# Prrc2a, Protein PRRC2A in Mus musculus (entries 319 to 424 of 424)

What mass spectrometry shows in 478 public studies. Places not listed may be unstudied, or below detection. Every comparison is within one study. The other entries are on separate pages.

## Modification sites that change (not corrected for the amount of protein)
* S1108 phosphorylation (Q7TSC1): antimycin A vs untreated, both insulin-stimulated, in mouse 3T3-L1 adipocytes differentiated in culture: 2.8-fold higher (n=4)
* S1108 phosphorylation (Q7TSC1): JAK2 V617F vs wild-type JAK2, both untreated, in mouse Ba/F3 pro-B cells expressing JAK2: 1.6-fold lower (n=4)
* S1108 phosphorylation (Q7TSC1): TrkC D240A;D242A knock-in vs wild type, in cortex of 4-6 week-old mice: 1.6-fold lower (n=4)
* S1113 phosphorylation (Q7TSC1): chronic insulin vs untreated, both insulin-stimulated, in mouse 3T3-L1 adipocytes differentiated in culture: 2.5-fold higher (n=4)
* S1118 phosphorylation (Q7TSC1): chronic insulin vs untreated, both insulin-stimulated, in mouse 3T3-L1 adipocytes differentiated in culture: 2.3-fold higher (n=4)
* S1118 phosphorylation (Q7TSC1): JAK2 V617F vs wild-type JAK2, both untreated, in mouse Ba/F3 pro-B cells expressing JAK2: 1.8-fold lower (n=4)
* S1118 phosphorylation (Q7TSC1): Ybx1 shRNA knockdown vs non-targeting shRNA, in mouse Ba/F3 pro-B cells expressing JAK2 V617F: quantified only in Ybx1 knockdown (n=4)
* S1145 phosphorylation (Q7TSC1): BCNU and auranofin (2 h) vs untreated, both stimulated with insulin, in 3T3-L1 adipocytes differentiated in culture from fibroblasts: 1.5-fold higher (n=4)
* S1145 phosphorylation (Q7TSC1): insulin (100 nM, 10 min) vs no insulin, in dexamethasone-treated cells, in mouse 3T3-L1 adipocytes differentiated in culture: 1.8-fold higher (n=4)
* S1145 phosphorylation (Q7TSC1): 72 h of epiblast-like cell induction vs untreated, in mouse embryonic stem cells (E14TG2a) differentiated towards epiblast-like cells: quantified only in 0 min (n=4)
* S1145 phosphorylation (Q7TSC1): etoposide (0.5 µM, 4 h) vs untreated, in mouse embryonic stem cells grown in SILAC medium: 1.5-fold lower (n=2)
* S1145 phosphorylation (Q7TSC1): day 3 vs day 1 after plating, wild-type Erk1, in mouse NIH3T3 cell clones stably expressing human Erk1: 2.2-fold lower (n=3)
* S1145 phosphorylation (Q7TSC1): day 3 vs day 1 after plating, Erk1 R84H, in mouse NIH3T3 cell clones stably expressing human Erk1: 3.4-fold lower (n=3)
* S1145 phosphorylation (Q7TSC1): day 3 vs day 1 after plating, Erk1 R84S, in mouse NIH3T3 cell clones stably expressing human Erk1: 2.6-fold lower (n=3)
* S1145 phosphorylation (Q7TSC1): BVD-523 vs no inhibitor, Erk1 R84S, day 3, in mouse NIH3T3 cell clones stably expressing human Erk1: 2.1-fold lower (n=3)
* S1145 phosphorylation (Q7TSC1): Fgfr2 lacking exon 18 vs full-length Fgfr2, in mouse NMuMG mammary epithelial cells stably expressing the indicated construct: 1.7-fold higher (n=4)
* S1217 phosphorylation (Q7TSC1): insulin stimulation vs no insulin, both untreated, in 3T3-L1 adipocytes differentiated in culture from fibroblasts: 2-fold higher (n=4)
* S1217 phosphorylation (Q7TSC1): insulin (100 nM, 10 min) vs no insulin, in control cells, in mouse 3T3-L1 adipocytes differentiated in culture: 1.8-fold higher (n=6)
* S1217 phosphorylation (Q7TSC1): insulin (100 nM, 10 min) vs no insulin, in dexamethasone-treated cells, in mouse 3T3-L1 adipocytes differentiated in culture: 2.1-fold higher (n=4)
* S1217 phosphorylation (Q7TSC1): insulin (100 nM, 10 min) vs no insulin, in antimycin A-treated cells, in mouse 3T3-L1 adipocytes differentiated in culture: 1.7-fold higher (n=4)
* S1217 phosphorylation (Q7TSC1): ruxolitinib and EPO vs EPO alone, wild-type JAK2, in mouse Ba/F3 pro-B cells expressing JAK2: 2.3-fold lower (n=4)
* S1217 phosphorylation (Q7TSC1): Ybx1 shRNA knockdown vs non-targeting shRNA, in mouse Ba/F3 pro-B cells expressing JAK2 V617F: 1.8-fold lower (n=4)
* S1217 phosphorylation (Q7TSC1): quizartinib (24 h) vs untreated, in mouse Ba/F3 cells expressing FLT3-ITD with the insertion in the juxtamembrane domain: 1.6-fold lower (n=4)
* S1217 phosphorylation (Q7TSC1): 4OHT induction of cRAF-ErT2 (2 h) vs non-induced, both with DMSO, in Erk1-knockout, Erk2-null mouse embryonic stem cells expressing analogue-sensitive Erk2 Q103A and inducible cRAF-ErT2: 1.4-fold higher (n=3)
* S1217 phosphorylation (Q7TSC1): 1-NM-PP1 vs DMSO pretreatment, both with 4OHT induction, in Erk1-knockout, Erk2-null mouse embryonic stem cells expressing analogue-sensitive Erk2 Q103A and inducible cRAF-ErT2: 1.3-fold lower (n=3)
* S1217 phosphorylation (Q7TSC1): BVD-523 vs no inhibitor, Erk1 R84S, day 3, in mouse NIH3T3 cell clones stably expressing human Erk1: 2.2-fold lower (n=3)
* S1220 phosphorylation (Q7TSC1): JAK2 V617F vs wild-type JAK2, both untreated, in mouse Ba/F3 pro-B cells expressing JAK2: 2.1-fold lower (n=4)
* S1382 phosphorylation (Q7TSC1): dexamethasone vs untreated, both insulin-stimulated, in mouse 3T3-L1 adipocytes differentiated in culture: 2-fold higher (n=4)
* S1382 phosphorylation (Q7TSC1): JAK2 V617F vs wild-type JAK2, both untreated, in mouse Ba/F3 pro-B cells expressing JAK2: 2.9-fold lower (n=4)
* S1382 phosphorylation (Q7TSC1): high KCl (56 mM, 5 min) vs low KCl (5.6 mM, 5 min), in cultured hippocampal neurons from mouse embryos (DIV21): 1.9-fold lower (n=4)
* S1431 phosphorylation (Q7TSC1): pilocarpine-induced status epilepticus vs mock treatment, both 4 h after, diazepam given to both, in hippocampus of adult male C57BL/6N mice: 1.5-fold lower (n=4)
* S166 phosphorylation (Q7TSC1): TrkC D240A;D242A knock-in vs wild type, in cortex of 4-6 week-old mice: 1.7-fold higher (n=4)
* S1757 phosphorylation (Q7TSC1): HBSS starvation (1 h) vs fed DMEM, in ULK1-re-expressing cells, in ULK1/ULK2 double knockout mouse embryonic fibroblasts: 1.8-fold lower (n=5)
* S18 phosphorylation (Q7TSC1): TrkC D240A;D242A knock-in vs wild type, in cortex of 4-6 week-old mice: 1.3-fold higher (n=4)
* S2114 phosphorylation (Q7TSC1): etoposide (0.5 µM, 4 h) vs untreated, in mouse embryonic stem cells grown in SILAC medium: 5.8-fold lower (n=2)
* S342 phosphorylation (Q7TSC1): Ybx1 shRNA knockdown vs non-targeting shRNA, in mouse Ba/F3 pro-B cells expressing JAK2 V617F: 5.9-fold higher (n=4)
* S342 and/or S350 phosphorylation (Q7TSC1): JAK2 V617F vs wild-type JAK2, both untreated, in mouse Ba/F3 pro-B cells expressing JAK2: 3.7-fold lower (n=4)
* S350 phosphorylation (Q7TSC1): Ybx1 shRNA knockdown vs non-targeting shRNA, in mouse Ba/F3 pro-B cells expressing JAK2 V617F: 5.9-fold higher (n=4)
* S350 phosphorylation (Q7TSC1): HBSS starvation (1 h) vs fed DMEM, in ULK1-re-expressing cells, in ULK1/ULK2 double knockout mouse embryonic fibroblasts: 1.5-fold lower (n=5)
* S363 phosphorylation (Q7TSC1): chronic insulin vs untreated, both insulin-stimulated, in mouse 3T3-L1 adipocytes differentiated in culture: 1.9-fold higher (n=4)
* S378 phosphorylation (Q7TSC1): chronic insulin vs untreated, both insulin-stimulated, in mouse 3T3-L1 adipocytes differentiated in culture: 2.2-fold higher (n=4)
* S378 phosphorylation (Q7TSC1): TNF vs untreated, both insulin-stimulated, in mouse 3T3-L1 adipocytes differentiated in culture: 1.5-fold higher (n=4)
* S378 phosphorylation (Q7TSC1): JAK2 V617F vs wild-type JAK2, both untreated, in mouse Ba/F3 pro-B cells expressing JAK2: 1.7-fold lower (n=4)
* S378 phosphorylation (Q7TSC1): ruxolitinib and EPO vs EPO alone, wild-type JAK2, in mouse Ba/F3 pro-B cells expressing JAK2: 1.6-fold lower (n=4)
* S378 phosphorylation (Q7TSC1): p38a deletion (4-hydroxytamoxifen) vs ethanol vehicle, in mouse mammary tumour cells with a conditional p38a (Mapk14) allele, SILAC-labelled cultures, phosphopeptide-enriched: 1.7-fold higher (n=7)
* S378 phosphorylation (Q7TSC1): low dose SKF vs vehicle, in striatum of mice: quantified only in vehicle (n=4)
* S454 phosphorylation (Q7TSC1): BCNU and auranofin (2 h) vs untreated, both without insulin, in 3T3-L1 adipocytes differentiated in culture from fibroblasts: 1.6-fold higher (n=4)
* S454 phosphorylation (Q7TSC1): BCNU and auranofin (2 h) vs untreated, both stimulated with insulin, in 3T3-L1 adipocytes differentiated in culture from fibroblasts: 2-fold higher (n=4)
* S454 phosphorylation (Q7TSC1): insulin stimulation vs no insulin, both untreated, in 3T3-L1 adipocytes differentiated in culture from fibroblasts: 1.7-fold lower (n=4)
* S454 phosphorylation (Q7TSC1): chronic insulin vs untreated, both insulin-stimulated, in mouse 3T3-L1 adipocytes differentiated in culture: 2.1-fold lower (n=4)
* S454 phosphorylation (Q7TSC1): dexamethasone vs untreated, both unstimulated, in mouse 3T3-L1 adipocytes differentiated in culture: 2.4-fold higher (n=4)
* S454 phosphorylation (Q7TSC1): 4OHT induction of cRAF-ErT2 (2 h) vs non-induced, both with DMSO, in Erk1-knockout, Erk2-null mouse embryonic stem cells expressing analogue-sensitive Erk2 Q103A and inducible cRAF-ErT2: 2.6-fold higher (n=3)
* S454 phosphorylation (Q7TSC1): 1-NM-PP1 vs DMSO pretreatment, both with 4OHT induction, in Erk1-knockout, Erk2-null mouse embryonic stem cells expressing analogue-sensitive Erk2 Q103A and inducible cRAF-ErT2: 2.3-fold lower (n=3)
* S454 phosphorylation (Q7TSC1): enalapril and metoprolol vs saline, in sham-operated mice, in left ventricle tissue of adult mice: 3.3-fold lower (n=6)
* S454 phosphorylation (Q7TSC1): long-acting glucagon analogue vs vehicle, chow diet, in liver of mice: 2-fold higher (n=4)
* S454 phosphorylation (Q7TSC1): 450 mOsm/l medium vs 350 mOsm/l control, both at 37 °C, in quiescent primary lung fibroblasts from mice, grown to confluence in culture: 1.4-fold higher (n=2)
* S454 phosphorylation (Q7TSC1): day 3 vs day 1 after plating, wild-type Erk1, in mouse NIH3T3 cell clones stably expressing human Erk1: 2.1-fold higher (n=3)
* S454 phosphorylation (Q7TSC1): day 3 vs day 1 after plating, Erk1 R84H, in mouse NIH3T3 cell clones stably expressing human Erk1: 2.1-fold lower (n=3)
* S454 phosphorylation (Q7TSC1): BVD-523 vs no inhibitor, wild-type Erk1, day 3, in mouse NIH3T3 cell clones stably expressing human Erk1: 2.6-fold lower (n=3)
* S454 phosphorylation (Q7TSC1): BVD-523 vs no inhibitor, Erk1 R84S, day 3, in mouse NIH3T3 cell clones stably expressing human Erk1: 6.8-fold lower (n=3)
* S454 phosphorylation (Q7TSC1): norepinephrine (30 min) vs untreated, in isolated pancreatic islets of mice: 1.5-fold lower (n=3)
* S759 phosphorylation (Q7TSC1): ruxolitinib and EPO vs EPO alone, wild-type JAK2, in mouse Ba/F3 pro-B cells expressing JAK2: 4.2-fold lower (n=4)
* S759 phosphorylation (Q7TSC1): 32 °C vs 37 °C, both in 350 mOsm/l medium, in quiescent primary lung fibroblasts from mice, grown to confluence in culture: 1.6-fold higher (n=2)
* S761 phosphorylation (Q7TSC1): insulin stimulation vs no insulin, both untreated, in 3T3-L1 adipocytes differentiated in culture from fibroblasts: 2.2-fold higher (n=4)
* S761 phosphorylation (Q7TSC1): JAK2 V617F vs wild-type JAK2, both untreated, in mouse Ba/F3 pro-B cells expressing JAK2: 1.8-fold higher (n=4)
* S761 phosphorylation (Q7TSC1): EPO vs untreated, wild-type JAK2, in mouse Ba/F3 pro-B cells expressing JAK2: 1.8-fold higher (n=4)
* S761 phosphorylation (Q7TSC1): quizartinib (24 h) vs untreated, in mouse Ba/F3 cells expressing FLT3-ITD with the insertion in the juxtamembrane domain: 2.9-fold lower (n=4)
* S761 phosphorylation (Q7TSC1): quizartinib (24 h) vs untreated, in mouse Ba/F3 cells expressing FLT3-ITD with the insertion in the tyrosine kinase domain: 3.2-fold lower (n=4)
* S761 phosphorylation (Q7TSC1): HBSS starvation (1 h) vs fed DMEM, in ULK1-re-expressing cells, in ULK1/ULK2 double knockout mouse embryonic fibroblasts: 1.7-fold lower (n=5)
* S761 phosphorylation (Q7TSC1): etoposide (0.5 µM, 4 h) vs untreated, in mouse embryonic stem cells grown in SILAC medium: 1.8-fold lower (n=2)
* S761 phosphorylation (Q7TSC1): long-acting glucagon analogue vs vehicle, chow diet, in liver of mice: 2.2-fold higher (n=4)
* S761 phosphorylation (Q7TSC1): long-acting glucagon analogue vs vehicle, wild type on high-fat diet, in liver of mice: 2.5-fold higher (n=4)
* S761 phosphorylation (Q7TSC1): Fgfr2 lacking exon 18 overexpression vs GFP, in mouse NMuMG mammary epithelial cells stably expressing the indicated construct: 2.1-fold higher (n=4)
* S761 phosphorylation (Q7TSC1): Fgfr2 lacking exon 18 vs full-length Fgfr2, in mouse NMuMG mammary epithelial cells stably expressing the indicated construct: 1.8-fold higher (n=4)
* S761 phosphorylation (Q7TSC1): Fgfr2 lacking exon 18 fused to Bicc1 vs full-length Fgfr2 fused to Bicc1, in mouse NMuMG mammary epithelial cells stably expressing the indicated construct: 1.6-fold higher (n=3)
* S764 phosphorylation (Q7TSC1): insulin (100 nM, 10 min) vs no insulin, in control cells, in mouse 3T3-L1 adipocytes differentiated in culture: 1.6-fold higher (n=6)
* S764 phosphorylation (Q7TSC1): insulin (100 nM, 10 min) vs no insulin, in dexamethasone-treated cells, in mouse 3T3-L1 adipocytes differentiated in culture: 1.5-fold higher (n=4)
* S764 phosphorylation (Q7TSC1): quizartinib (24 h) vs untreated, in mouse Ba/F3 cells expressing FLT3-ITD with the insertion in the juxtamembrane domain: 4.1-fold lower (n=4)
* S764 phosphorylation (Q7TSC1): HBSS starvation (1 h) vs fed DMEM, in ULK1-re-expressing cells, in ULK1/ULK2 double knockout mouse embryonic fibroblasts: 2.5-fold lower (n=5)
* S764 phosphorylation (Q7TSC1): day 3 vs day 1 after plating, Erk1 R84H, in mouse NIH3T3 cell clones stably expressing human Erk1: 3-fold lower (n=3)
* S889 phosphorylation (Q7TSC1): EPO vs untreated, wild-type JAK2, in mouse Ba/F3 pro-B cells expressing JAK2: quantified only in WT EPO (n=4)
* S889 phosphorylation (Q7TSC1): ruxolitinib and EPO vs EPO alone, wild-type JAK2, in mouse Ba/F3 pro-B cells expressing JAK2: quantified only in WT EPO (n=4)
* S931 phosphorylation (Q7TSC1): 32 °C vs 37 °C, both in 350 mOsm/l medium, in quiescent primary lung fibroblasts from mice, grown to confluence in culture: 1.7-fold lower (n=2)
* T1085 phosphorylation (Q7TSC1): HBSS starvation (1 h) vs fed DMEM, in ULK1-re-expressing cells, in ULK1/ULK2 double knockout mouse embryonic fibroblasts: 1.8-fold higher (n=5)
* T1085 phosphorylation (Q7TSC1): 9 µM SP600125 (24 h) vs vehicle, in immortalised PER2::LUC mouse embryonic fibroblasts: 4-fold lower (n=4)
* T1336 phosphorylation (Q7TSC1): Fgfr2 lacking exon 18 overexpression vs GFP, in mouse NMuMG mammary epithelial cells stably expressing the indicated construct: quantified only in Fgfr2-dE18 (n=4)
* T1349 phosphorylation (Q7TSC1): etoposide (0.5 µM, 4 h) vs untreated, in mouse embryonic stem cells grown in SILAC medium: 2.7-fold lower (n=2)
* T377 phosphorylation (Q7TSC1): JAK2 V617F vs wild-type JAK2, both untreated, in mouse Ba/F3 pro-B cells expressing JAK2: quantified only in V617F untreated (n=4)
* T377 phosphorylation (Q7TSC1): p38a deletion (4-hydroxytamoxifen) vs ethanol vehicle, in mouse mammary tumour cells with a conditional p38a (Mapk14) allele, SILAC-labelled cultures, phosphopeptide-enriched: 1.9-fold higher (n=7)
* T782 phosphorylation (Q7TSC1): BCNU and auranofin (2 h) vs untreated, both without insulin, in 3T3-L1 adipocytes differentiated in culture from fibroblasts: 2-fold lower (n=4)
* T782 phosphorylation (Q7TSC1): BCNU and auranofin (2 h) vs untreated, both stimulated with insulin, in 3T3-L1 adipocytes differentiated in culture from fibroblasts: 1.9-fold lower (n=4)
* T782 phosphorylation (Q7TSC1): insulin (100 nM, 10 min) vs no insulin, in control cells, in mouse 3T3-L1 adipocytes differentiated in culture: 1.5-fold lower (n=6)
* T782 phosphorylation (Q7TSC1): chronic insulin vs untreated, both insulin-stimulated, in mouse 3T3-L1 adipocytes differentiated in culture: 1.8-fold higher (n=4)
* T782 phosphorylation (Q7TSC1): 32 °C vs 37 °C, both in 350 mOsm/l medium, in quiescent primary lung fibroblasts from mice, grown to confluence in culture: 1.7-fold higher (n=2)
* T782 phosphorylation (Q7TSC1): day 3 vs day 1 after plating, Erk1 R84H, in mouse NIH3T3 cell clones stably expressing human Erk1: 1.8-fold lower (n=3)
* T797 phosphorylation (Q7TSC1): 4OHT induction of cRAF-ErT2 (2 h) vs non-induced, both with DMSO, in Erk1-knockout, Erk2-null mouse embryonic stem cells expressing analogue-sensitive Erk2 Q103A and inducible cRAF-ErT2: 2-fold higher (n=3)
* T799 and/or S808 phosphorylation (Q7TSC1): 450 mOsm/l medium vs 350 mOsm/l control, both at 37 °C, in quiescent primary lung fibroblasts from mice, grown to confluence in culture: 1.6-fold lower (n=2)
* T799 and/or S808 phosphorylation (Q7TSC1): 32 °C vs 37 °C, both in 350 mOsm/l medium, in quiescent primary lung fibroblasts from mice, grown to confluence in culture: 1.8-fold lower (n=2)
* T807 phosphorylation (Q7TSC1): 4OHT induction of cRAF-ErT2 (2 h) vs non-induced, both with DMSO, in Erk1-knockout, Erk2-null mouse embryonic stem cells expressing analogue-sensitive Erk2 Q103A and inducible cRAF-ErT2: 1.6-fold higher (n=3)
* T995 phosphorylation (Q7TSC1): JAK2 V617F vs wild-type JAK2, both untreated, in mouse Ba/F3 pro-B cells expressing JAK2: quantified only in V617F untreated (n=4)
* T995 phosphorylation (Q7TSC1): Ybx1 shRNA knockdown vs non-targeting shRNA, in mouse Ba/F3 pro-B cells expressing JAK2 V617F: quantified only in Ybx1 knockdown (n=4)
* T995 phosphorylation (Q7TSC1): etoposide (0.5 µM, 4 h) vs untreated, in mouse embryonic stem cells grown in SILAC medium: 6.3-fold lower (n=2)
* Y1092 phosphorylation (Q7TSC1): insulin (100 nM, 10 min) vs no insulin, in control cells, in mouse 3T3-L1 adipocytes differentiated in culture: 4.2-fold lower (n=6)
* Y1092 phosphorylation (Q7TSC1): chronic insulin vs untreated, both insulin-stimulated, in mouse 3T3-L1 adipocytes differentiated in culture: 3.5-fold higher (n=4)
* Y1092 phosphorylation (Q7TSC1): antimycin A vs untreated, both insulin-stimulated, in mouse 3T3-L1 adipocytes differentiated in culture: 5.2-fold higher (n=4)
* Y1092 phosphorylation (Q7TSC1): 450 mOsm/l medium vs 350 mOsm/l control, both at 37 °C, in quiescent primary lung fibroblasts from mice, grown to confluence in culture: 1.3-fold higher (n=2)